**Sus scrofa ABCA3 (ATP binding cassette subfamily A member 3) [A0A287AN35]**

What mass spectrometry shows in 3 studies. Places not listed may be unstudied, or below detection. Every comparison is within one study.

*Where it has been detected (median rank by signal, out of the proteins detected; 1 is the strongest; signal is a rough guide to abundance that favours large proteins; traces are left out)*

lung; #1200 of 6100 (1 study)
lung lower lobe; #1400 of 3200 (1 study)
lung; #1800 of 4600 (1 study)
lung upper lobe; #1500 of 2900 (1 study)